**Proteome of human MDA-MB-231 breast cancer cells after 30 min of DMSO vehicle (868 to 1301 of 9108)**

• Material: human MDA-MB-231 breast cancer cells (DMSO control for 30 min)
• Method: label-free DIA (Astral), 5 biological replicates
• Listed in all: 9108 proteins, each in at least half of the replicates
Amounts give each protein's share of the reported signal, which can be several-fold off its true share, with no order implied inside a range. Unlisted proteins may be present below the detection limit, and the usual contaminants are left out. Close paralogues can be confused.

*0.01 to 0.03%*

| gene | name |
| --- | --- |
| AARS1 | Alanine--tRNA ligase, cytoplasmic |
| ABRACL | Costars family protein ABRACL |
| ACADVL | Very long-chain specific acyl-CoA dehydrogenase, mitochondrial |
| ACO1 | Cytoplasmic aconitate hydratase |
| ACOT9 | Acyl-coenzyme A thioesterase 9, mitochondrial |
| ADI1 | Acireductone dioxygenase |
| ADK | Adenosine kinase |
| ADSS2 | Adenylosuccinate synthetase isozyme 2 |
| AGK | Acylglycerol kinase, mitochondrial |
| AGPS | Alkyldihydroxyacetonephosphate synthase, peroxisomal |
| AHNAK2 | Protein AHNAK2 |
| AIFM1 | Apoptosis-inducing factor 1, mitochondrial |
| AIP | AH receptor-interacting protein |
| AK4 | Adenylate kinase 4, mitochondrial |
| AKR1C1 | Aldo-keto reductase family 1 member C1 |
| ALCAM | CD166 antigen |
| ALDH1B1 | Aldehyde dehydrogenase X, mitochondrial |
| ALDH7A1 | Alpha-aminoadipic semialdehyde dehydrogenase |
| ALDH9A1 | 4-trimethylaminobutyraldehyde dehydrogenase |
| ANXA11 | Annexin A11 |
| ANXA7 | Annexin A7 |
| AP2B1 | AP-2 complex subunit beta |
| AP2M1 | AP-2 complex subunit mu |
| API5 | Apoptosis inhibitor 5 |
| APMAP | Adipocyte plasma membrane-associated protein |
| APRT | Adenine phosphoribosyltransferase |
| ARHGAP12 | Rho GTPase-activating protein 12 |
| ARHGEF28 | Rho guanine nucleotide exchange factor 28 |
| ARL1 | ADP-ribosylation factor-like protein 1 |
| ARL3 | ADP-ribosylation factor-like protein 3 |
| ARL8B | ADP-ribosylation factor-like protein 8B |
| ARMC6 | Armadillo repeat-containing protein 6 |
| ARPC1A | Actin-related protein 2/3 complex subunit 1A |
| ARPC4 | Actin-related protein 2/3 complex subunit 4 |
| ARPC5L | Actin-related protein 2/3 complex subunit 5-like protein |
| ASNS | Asparagine synthetase [glutamine-hydrolyzing] |
| ASPH | Aspartyl/asparaginyl beta-hydroxylase |
| ATAD3A | ATPase family AAA domain-containing protein 3A |
| ATAD3B | ATPase family AAA domain-containing protein 3B |
| ATP5F1C | ATP synthase F(1) complex subunit gamma, mitochondrial |
| ATP5PD | ATP synthase peripheral stalk subunit d, mitochondrial |
| ATP5PF | ATP synthase peripheral stalk subunit F6, mitochondrial |
| ATP5PO | ATP synthase peripheral stalk subunit OSCP, mitochondrial |
| ATP6V1A | V-type proton ATPase catalytic subunit A |
| ATP6V1E1 | V-type proton ATPase subunit E 1 |
| BAG3 | BAG family molecular chaperone regulator 3 |
| BCLAF1 | Bcl-2-associated transcription factor 1 |
| BLVRA | Biliverdin reductase A |
| BPNT1 | 3'(2'),5'-bisphosphate nucleotidase 1 |
| BRIX1 | Ribosome biogenesis protein BRX1 homolog |
| BUB3 | Mitotic checkpoint protein BUB3 |
| BZW1 | eIF5-mimic protein 2 |
| CAD | Multifunctional protein CAD |
| CAT | Catalase |
| CAVIN3 | Caveolae-associated protein 3 |
| CBR3 | Carbonyl reductase [NADPH] 3 |
| CBX5 | Chromobox protein homolog 5 |
| CCDC124 | Coiled-coil domain-containing protein 124 |
| CD151 | CD151 antigen |
| CD2AP | CD2-associated protein |
| CD58 | Lymphocyte function-associated antigen 3 |
| CD81 | CD81 antigen |
| CDA | Cytidine deaminase |
| CDCP1 | CUB domain-containing protein 1 |
| CDV3 | Protein CDV3 homolog |
| CEP97 | Centrosomal protein of 97 kDa |
| CHCHD3 | MICOS complex subunit MIC19 |
| CHORDC1 | Cysteine and histidine-rich domain-containing protein 1 |
| CKAP5 | Cytoskeleton-associated protein 5 |
| CKS1B | Cyclin-dependent kinases regulatory subunit 1 |
| CKS2 | Cyclin-dependent kinases regulatory subunit 2 |
| CLNS1A | Methylosome subunit pICln |
| CLPP | ATP-dependent Clp protease proteolytic subunit, mitochondrial |
| CLTB | Clathrin light chain B |
| CMPK1 | UMP-CMP kinase |
| CNPY2 | Protein canopy homolog 2 |
| COMT | Catechol O-methyltransferase |
| COPB2 | Coatomer subunit beta' |
| COPS3 | COP9 signalosome complex subunit 3 |
| COPS5 | COP9 signalosome complex subunit 5 |
| CORO1B | Coronin-1B |
| COX7A2 | Cytochrome c oxidase subunit 7A2, mitochondrial |
| CPNE3 | Copine-3 |
| CRTAP | Cartilage-associated protein |
| CSDE1 | Cold shock domain-containing protein E1 |
| CSNK2A1 | Casein kinase II subunit alpha |
| CST3 | Cystatin-C |
| CTNNA1 | Catenin alpha-1 |
| CTNND1 | Catenin delta-1 |
| CTSZ | Cathepsin Z |
| CUL4B | Cullin-4B |
| CYB5B | Cytochrome b5 type B |
| CYC1 | Cytochrome c1, heme protein, mitochondrial |
| CYRIB | CYFIP-related Rac1 interactor B |
| CZIB | CXXC motif containing zinc binding protein |
| DAD1 | Dolichyl-diphosphooligosaccharide--protein glycosyltransferase subunit DAD1 |
| DAZAP1 | DAZ-associated protein 1 |
| DBN1 | Drebrin |
| DBNL | Drebrin-like protein |
| DCTD | Deoxycytidylate deaminase |
| DCTN1 | Dynactin subunit 1 |
| DDB1 | DNA damage-binding protein 1 |
| DDX39A | ATP-dependent RNA helicase DDX39A |
| DECR1 | 2,4-dienoyl-CoA reductase [(3E)-enoyl-CoA-producing], mitochondrial |
| DEGS1 | Sphingolipid delta(4)-desaturase DES1 |
| DERL1 | Derlin-1 |
| DHCR7 | 7-dehydrocholesterol reductase |
| DIAPH1 | Protein diaphanous homolog 1 |
| DKC1 | H/ACA ribonucleoprotein complex subunit DKC1 |
| DLAT | Dihydrolipoyllysine-residue acetyltransferase component of pyruvate dehydrogenase complex, mitochondrial |
| DLST | Dihydrolipoyllysine-residue succinyltransferase component of 2-oxoglutarate dehydrogenase complex, mitochondrial |
| DNAJA2 | DnaJ homolog subfamily A member 2 |
| DNAJB1 | DnaJ homolog subfamily B member 1 |
| DNAJC8 | DnaJ homolog subfamily C member 8 |
| DNAJC9 | DnaJ homolog subfamily C member 9 |
| DNPH1 | 5-hydroxymethyl-dUMP N-hydrolase |
| DPM1 | Dolichol-phosphate mannosyltransferase subunit 1 |
| DPY30 | Protein dpy-30 homolog |
| DTYMK | Thymidylate kinase |
| DUSP3 | Dual specificity protein phosphatase 3 |
| ECE1 | Endothelin-converting enzyme 1 |
| ECI1 | Enoyl-CoA delta isomerase 1, mitochondrial |
| ECI2 | Enoyl-CoA delta isomerase 2 |
| EIF4G2 | Eukaryotic translation initiation factor 4 gamma 2 |
| EIF5 | Eukaryotic translation initiation factor 5 |
| EIF5B | Eukaryotic translation initiation factor 5B |
| EMD | Emerin |
| ENSA | Alpha-endosulfine |
| EPB41 | Protein 4.1 |
| ERAP1 | Endoplasmic reticulum aminopeptidase 1 |
| ERP44 | Endoplasmic reticulum resident protein 44 |
| ESYT2 | Extended synaptotagmin-2 |
| ETF1 | Eukaryotic peptide chain release factor subunit 1 |
| F3 | Tissue factor |
| FADS2 | Acyl-CoA 6-desaturase |
| FAM3C | Protein FAM3C |
| FAM50A | Protein FAM50A |
| FARSB | Phenylalanine--tRNA ligase beta subunit |
| FLOT1 | Flotillin-1 |
| FLOT2 | Flotillin-2 |
| FTH1 | Ferritin heavy chain |
| FTL | Ferritin light chain |
| FUBP1 | Far upstream element-binding protein 1 |
| FUBP3 | Far upstream element-binding protein 3 |
| FXR1 | RNA-binding protein FXR1 |
| GALE | UDP-glucose 4-epimerase |
| GAR1 | H/ACA ribonucleoprotein complex subunit 1 |
| GBP1 | Guanylate-binding protein 1 |
| GCLC | Glutamate--cysteine ligase catalytic subunit |
| GCLM | Glutamate--cysteine ligase regulatory subunit |
| GCN1 | Stalled ribosome sensor GCN1 |
| GDI1 | Rab GDP dissociation inhibitor alpha |
| GET3 | ATPase GET3 |
| GFPT1 | Glutamine--fructose-6-phosphate aminotransferase [isomerizing] 1 |
| GLOD4 | Glyoxalase domain-containing protein 4 |
| GMPS | GMP synthase [glutamine-hydrolyzing] |
| GNAS | Guanine nucleotide-binding protein G(s) subunit alpha isoforms XLas |
| GNG12 | Guanine nucleotide-binding protein G(I)/G(S)/G(O) subunit gamma-12 |
| GORASP2 | Golgi reassembly-stacking protein 2 |
| GPD2 | Glycerol-3-phosphate dehydrogenase, mitochondrial |
| GRB2 | Growth factor receptor-bound protein 2 |
| GRPEL1 | GrpE protein homolog 1, mitochondrial |
| GSPT1 | Eukaryotic peptide chain release factor GTP-binding subunit ERF3A |
| GSTK1 | Glutathione S-transferase kappa 1 |
| GSTM2 | Glutathione S-transferase Mu 2 |
| GTPBP4 | GTP-binding protein 4 |
| HADHB | Trifunctional enzyme subunit beta, mitochondrial |
| HAT1 | Histone acetyltransferase type B catalytic subunit |
| HDAC1 | Histone deacetylase 1 |
| HDGFL2 | Hepatoma-derived growth factor-related protein 2 |
| HDLBP | Vigilin |
| HGS | Hepatocyte growth factor-regulated tyrosine kinase substrate |
| HMGN2 | Non-histone chromosomal protein HMG-17 |
| HNRNPUL1 | Heterogeneous nuclear ribonucleoprotein U-like protein 1 |
| HP1BP3 | Heterochromatin protein 1-binding protein 3 |
| HSBP1 | Heat shock factor-binding protein 1 |
| HSDL2 | Hydroxysteroid dehydrogenase-like protein 2 |
| HSP90AB4P | Putative heat shock protein HSP 90-beta 4 |
| HUWE1 | E3 ubiquitin-protein ligase HUWE1 |
| IARS2 | Isoleucine--tRNA ligase, mitochondrial |
| IDE | Insulin-degrading enzyme |
| IDH2 | Isocitrate dehydrogenase [NADP], mitochondrial |
| IDH3A | Isocitrate dehydrogenase [NAD] subunit alpha, mitochondrial |
| IFIT3 | Interferon-induced protein with tetratricopeptide repeats 3 |
| IKBIP | Inhibitor of nuclear factor kappa-B kinase-interacting protein |
| ITGB4 | Integrin beta-4 |
| ITPA | Inosine triphosphate pyrophosphatase |
| ITPR3 | Inositol 1,4,5-trisphosphate-gated calcium channel ITPR3 |
| JPT2 | Jupiter microtubule associated homolog 2 |
| KARS1 | Lysine--tRNA ligase |
| KLC1 | Kinesin light chain 1 |
| KPNA1 | Importin subunit alpha-5 |
| KRAS | GTPase KRas |
| LAMTOR1 | Ragulator complex protein LAMTOR1 |
| LARS1 | Leucine--tRNA ligase, cytoplasmic |
| LONP1 | Lon protease homolog, mitochondrial |
| LRPAP1 | Alpha-2-macroglobulin receptor-associated protein |
| LSM3 | U6 snRNA-associated Sm-like protein LSm3 |
| LSM6 | U6 snRNA-associated Sm-like protein LSm6 |
| LSM7 | U6 snRNA-associated Sm-like protein LSm7 |
| MACF1 | Microtubule-actin cross-linking factor 1, isoforms 1/2/3/4/5 |
| MAGED2 | Melanoma-associated antigen D2 |
| MAGOHB/MAGOH | Protein mago nashi homolog 2 |
| MAP1B | Microtubule-associated protein 1B |
| MAP1LC3B2/MAP1LC3B | Microtubule-associated protein 1 light chain 3 beta 2 |
| MAP2K2 | Dual specificity mitogen-activated protein kinase kinase 2 |
| MAPK1 | Mitogen-activated protein kinase 1 |
| MAPK13 | Mitogen-activated protein kinase 13 |
| MARS1 | Methionine--tRNA ligase, cytoplasmic |
| MBOAT7 | Membrane-bound acylglycerophosphatidylinositol O-acyltransferase MBOAT7 |
| MCFD2 | Multiple coagulation factor deficiency protein 2 |
| MCM3 | DNA replication licensing factor MCM3 |
| MCM4 | DNA replication licensing factor MCM4 |
| MCM7 | DNA replication licensing factor MCM7 |
| MESD | LRP chaperone MESD |
| MET | Hepatocyte growth factor receptor |
| MGST3 | Glutathione S-transferase 3, mitochondrial |
| MOB1A/MOB1B | MOB kinase activator 1A |
| MOGS | Mannosyl-oligosaccharide glucosidase |
| MTDH | Protein LYRIC |
| MYDGF | Myeloid-derived growth factor |
| MYO1B | Unconventional myosin-Ib |
| NAA10 | N-alpha-acetyltransferase 10 |
| NAA15 | N-alpha-acetyltransferase 15, NatA auxiliary subunit |
| NAPA | Alpha-soluble NSF attachment protein |
| NCEH1 | Neutral cholesterol ester hydrolase 1 |
| NCKAP1 | Nck-associated protein 1 |
| NDUFA4 | Cytochrome c oxidase subunit NDUFA4 |
| NDUFA5 | NADH dehydrogenase [ubiquinone] 1 alpha subcomplex subunit 5 |
| NDUFAB1 | Acyl carrier protein, mitochondrial |
| NDUFB10 | NADH dehydrogenase [ubiquinone] 1 beta subcomplex subunit 10 |
| NDUFS4 | NADH dehydrogenase [ubiquinone] iron-sulfur protein 4, mitochondrial |
| NHERF1 | Na(+)/H(+) exchange regulatory cofactor NHE-RF1 |
| NIT2 | Omega-amidase NIT2 |
| NNT | NAD(P) transhydrogenase, mitochondrial |
| NOLC1 | Nucleolar and coiled-body phosphoprotein 1 |
| NOP56 | Nucleolar protein 56 |
| NOP58 | Nucleolar protein 58 |
| NPC2 | NPC intracellular cholesterol transporter 2 |
| NPM3 | Nucleoplasmin-3 |
| NSFL1C | NSFL1 cofactor p47 |
| NSUN2 | RNA cytosine C(5)-methyltransferase NSUN2 |
| NT5C2 | Cytosolic purine 5'-nucleotidase |
| NUCB1 | Nucleobindin-1 |
| NUMA1 | Nuclear mitotic apparatus protein 1 |
| NUP62 | Nuclear pore glycoprotein p62 |
| OCIAD2 | OCIA domain-containing protein 2 |
| P3H1 | Prolyl 3-hydroxylase 1 |
| P4HA2 | Prolyl 4-hydroxylase subunit alpha-2 |
| PACS1 | Phosphofurin acidic cluster sorting protein 1 |
| PACSIN2 | Protein kinase C and casein kinase substrate in neurons protein 2 |
| PAFAH1B1 | Platelet-activating factor acetylhydrolase IB subunit beta |
| PAPSS1 | Bifunctional 3'-phosphoadenosine 5'-phosphosulfate synthase 1 |
| PAPSS2 | Bifunctional 3'-phosphoadenosine 5'-phosphosulfate synthase 2 |
| PARVA | Alpha-parvin |
| PBDC1 | Protein PBDC1 |
| PC | Pyruvate carboxylase, mitochondrial |
| PCMT1 | Protein-L-isoaspartate(D-aspartate) O-methyltransferase |
| PCYOX1 | Prenylcysteine oxidase 1 |
| PCYT1A | Choline-phosphate cytidylyltransferase A |
| PDCL3 | Phosducin-like protein 3 |
| PFAS | Phosphoribosylformylglycinamidine synthase |
| PFDN4 | Prefoldin subunit 4 |
| PFDN5 | Prefoldin subunit 5 |
| PFDN6 | Prefoldin subunit 6 |
| PGLS | 6-phosphogluconolactonase |
| PGM3 | Phosphoacetylglucosamine mutase |
| PHIP | PH-interacting protein |
| PIN1 | Peptidyl-prolyl cis-trans isomerase NIMA-interacting 1 |
| PIN4 | Peptidyl-prolyl cis-trans isomerase NIMA-interacting 4 |
| PITPNA | Phosphatidylinositol transfer protein alpha isoform |
| PITPNB | Phosphatidylinositol transfer protein beta isoform |
| PNP | Purine nucleoside phosphorylase |
| PODXL | Podocalyxin |
| POFUT1 | GDP-fucose protein O-fucosyltransferase 1 |
| PPM1G | Protein phosphatase 1G |
| PPP1CC | Serine/threonine-protein phosphatase PP1-gamma catalytic subunit |
| PPP2R5D | Serine/threonine-protein phosphatase 2A 56 kDa regulatory subunit delta isoform |
| PPP3CA | Protein phosphatase 3 catalytic subunit alpha |
| PPP3R1 | Calcineurin subunit B type 1 |
| PRKAR1A | cAMP-dependent protein kinase type I-alpha regulatory subunit |
| PRPF19 | Pre-mRNA-processing factor 19 |
| PRPF40A | Pre-mRNA-processing factor 40 homolog A |
| PRPF8 | Pre-mRNA-processing-splicing factor 8 |
| PRPS1 | Ribose-phosphate pyrophosphokinase 1 |
| PRPS2 | Ribose-phosphate pyrophosphokinase 2 |
| PRRC1 | Protein PRRC1 |
| PSAT1 | Phosphoserine aminotransferase |
| PSMB3 | Proteasome subunit beta type-3 |
| PSMB5 | Proteasome subunit beta type-5 |
| PSMB6 | Proteasome subunit beta type-6 |
| PSMC5 | 26S proteasome regulatory subunit 8 |
| PSMD12 | 26S proteasome non-ATPase regulatory subunit 12 |
| PSMD5 | 26S proteasome non-ATPase regulatory subunit 5 |
| PSMD6 | 26S proteasome non-ATPase regulatory subunit 6 |
| PSMD8 | 26S proteasome non-ATPase regulatory subunit 8 |
| PSMD9 | 26S proteasome non-ATPase regulatory subunit 9 |
| PSMF1 | Proteasome inhibitor PI31 subunit |
| PSPC1 | Paraspeckle component 1 |
| PTGR1 | Prostaglandin reductase 1 |
| PTPN1 | Tyrosine-protein phosphatase non-receptor type 1 |
| PTRHD1 | Putative peptidyl-tRNA hydrolase PTRHD1 |
| PUF60 | Poly(U)-binding-splicing factor PUF60 |
| PXN | Paxillin |
| PYCR1 | Pyrroline-5-carboxylate reductase 1, mitochondrial |
| PYCR2 | Pyrroline-5-carboxylate reductase 2 |
| PYGL | Glycogen phosphorylase, liver form |
| RAB1B | Ras-related protein Rab-1B |
| RAB21 | Ras-related protein Rab-21 |
| RAB2A | Ras-related protein Rab-2A |
| RAD23B | UV excision repair protein RAD23 homolog B |
| RALA | Ras-related protein Ral-A |
| RANGAP1 | Ran GTPase-activating protein 1 |
| RAP1GDS1 | Rap1 GTPase-GDP dissociation stimulator 1 |
| RBM25 | RNA-binding protein 25 |
| RBM39 | RNA-binding protein 39 |
| RCC2 | Protein RCC2 |
| REXO2 | Oligoribonuclease, mitochondrial |
| RNPEP | Aminopeptidase B |
| RNPS1 | RNA-binding protein with serine-rich domain 1 |
| RPA1 | Replication protein A 70 kDa DNA-binding subunit |
| RPL28 | Large ribosomal subunit protein eL28 |
| RPL36A | Large ribosomal subunit protein eL42 |
| RPRD1B | Regulation of nuclear pre-mRNA domain-containing protein 1B |
| RPS23 | Small ribosomal subunit protein uS12 |
| RUVBL1 | RuvB-like 1 |
| RUVBL2 | RuvB-like 2 |
| SAE1 | SUMO-activating enzyme subunit 1 |
| SAR1A | Small COPII coat GTPase SAR1A |
| SARNP | SAP domain-containing ribonucleoprotein |
| SARS1 | Serine--tRNA ligase, cytoplasmic |
| SCAMP2 | Secretory carrier-associated membrane protein 2 |
| SCAMP3 | Secretory carrier-associated membrane protein 3 |
| SCAMP4 | Secretory carrier-associated membrane protein 4 |
| SCARB2 | Lysosome membrane protein 2 |
| SCOC | Short coiled-coil protein |
| SDHA | Succinate dehydrogenase [ubiquinone] flavoprotein subunit, mitochondrial |
| SDHB | Succinate dehydrogenase [ubiquinone] iron-sulfur subunit, mitochondrial |
| SEC11A | Signal peptidase complex catalytic subunit SEC11A |
| SEC13 | Protein SEC13 homolog |
| SEC23A | Protein transport protein Sec23A |
| SEC23B | Protein transport protein Sec23B |
| SEC24C | Protein transport protein Sec24C |
| SEC24D | Protein transport protein Sec24D |
| SEC31A | Protein transport protein Sec31A |
| SEC61A1 | Protein transport protein Sec61 subunit alpha isoform 1 |
| SEPTIN9 | Septin-9 |
| SF1 | Splicing factor 1 |
| SF3A1 | Splicing factor 3A subunit 1 |
| SF3A3 | Splicing factor 3A subunit 3 |
| SF3B3 | Splicing factor 3B subunit 3 |
| SF3B6 | Splicing factor 3B subunit 6 |
| SFXN1 | Sideroflexin-1 |
| SGTA | Small glutamine-rich tetratricopeptide repeat-containing protein alpha |
| SH3BGRL | Adapter SH3BGRL |
| SH3GLB1 | Endophilin-B1 |
| SIPA1 | Signal-induced proliferation-associated protein 1 |
| SLC1A5 | Neutral amino acid transporter B(0) |
| SLC25A4 | ADP/ATP translocase 1 |
| SLC29A1 | Equilibrative nucleoside transporter 1 |
| SLK | STE20-like serine/threonine-protein kinase |
| SMU1 | WD40 repeat-containing protein SMU1 |
| SNRNP200 | U5 small nuclear ribonucleoprotein 200 kDa helicase |
| SNRNP70 | U1 small nuclear ribonucleoprotein 70 kDa |
| SNRPA1 | U2 small nuclear ribonucleoprotein A' |
| SNRPB | Small nuclear ribonucleoprotein-associated proteins B and B' |
| SNRPD3 | Small nuclear ribonucleoprotein Sm D3 |
| SNRPF | Small nuclear ribonucleoprotein F |
| SNX3 | Sorting nexin-3 |
| SPCS2 | Signal peptidase complex subunit 2 |
| SRM | Spermidine synthase |
| SRPK1 | SRSF protein kinase 1 |
| SRRM2 | Serine/arginine repetitive matrix protein 2 |
| SRRT | Serrate RNA effector molecule homolog |
| SRSF10 | Serine/arginine-rich splicing factor 10 |
| SRSF5 | Serine/arginine-rich splicing factor 5 |
| SRSF6 | Serine/arginine-rich splicing factor 6 |
| SRSF9 | Serine/arginine-rich splicing factor 9 |
| SSRP1 | FACT complex subunit SSRP1 |
| STAT1 | Signal transducer and activator of transcription 1-alpha/beta |
| STAT3 | Signal transducer and activator of transcription 3 |
| STAU1 | Double-stranded RNA-binding protein Staufen homolog 1 |
| STX7 | Syntaxin-7 |
| SUGT1 | Protein SGT1 homolog |
| SUPT16H | FACT complex subunit SPT16 |
| SWAP70 | Switch-associated protein 70 |
| SYAP1 | Synapse-associated protein 1 |
| TAP2 | Antigen peptide transporter 2 |
| TFG | Protein TFG |
| THBS1 | Thrombospondin-1 |
| TIAL1 | Nucleolysin TIAR |
| TIMM9 | Mitochondrial import inner membrane translocase subunit Tim9 |
| TM9SF3 | Transmembrane 9 superfamily member 3 |
| TMEM123 | Porimin |
| TMEM43 | Transmembrane protein 43 |
| TMOD3 | Tropomodulin-3 |
| TOMM22 | Mitochondrial import receptor subunit TOM22 homolog |
| TOMM34 | Mitochondrial import receptor subunit TOM34 |
| TOMM70 | Mitochondrial import receptor subunit TOM70 |
| TOP1 | DNA topoisomerase 1 |
| TOP3B | DNA topoisomerase 3-beta-1 |
| TPR | Nucleoprotein TPR |
| TRIP10 | Cdc42-interacting protein 4 |
| TRMT112 | Multifunctional methyltransferase subunit TRM112-like protein |
| TSN | Translin |
| TTLL12 | Tubulin--tyrosine ligase-like protein 12 |
| TXNDC12 | Thioredoxin domain-containing protein 12 |
| TXNL1 | Thioredoxin-like protein 1 |
| TYMS | Thymidylate synthase |
| U2AF1L4 | Splicing factor U2AF 26 kDa subunit |
| U2SURP | U2 snRNP-associated SURP motif-containing protein |
| UBA2 | SUMO-activating enzyme subunit 2 |
| UBA6 | Ubiquitin-like modifier-activating enzyme 6 |
| UBE2A | Ubiquitin-conjugating enzyme E2 A |
| UBE2C | Ubiquitin-conjugating enzyme E2 C |
| UBE2L6 | Ubiquitin/ISG15-conjugating enzyme E2 L6 |
| UBE2M | NEDD8-conjugating enzyme Ubc12 |
| UBXN1 | UBX domain-containing protein 1 |
| UFM1 | Ubiquitin-fold modifier 1 |
| UPP1 | Uridine phosphorylase 1 |
| UQCRB | Cytochrome b-c1 complex subunit 7 |
| UQCRFS1 | Cytochrome b-c1 complex subunit Rieske, mitochondrial |
| UROD | Uroporphyrinogen decarboxylase |
| USO1 | General vesicular transport factor p115 |
| USP5 | Ubiquitin carboxyl-terminal hydrolase 5 |
| VAPB | Vesicle-associated membrane protein-associated protein B/C |
| VDAC3 | Non-selective voltage-gated ion channel VDAC3 |
| VPS18 | Vacuolar protein sorting-associated protein 18 homolog |
| VPS26A | Vacuolar protein sorting-associated protein 26A |
| VPS29 | Vacuolar protein sorting-associated protein 29 |
| XRN2 | 5'-3' exoribonuclease 2 |
| YBX3 | Y-box-binding protein 3 |
| ZMPSTE24 | CAAX prenyl protease 1 homolog |
| ZNF609 | Zinc finger protein 609 |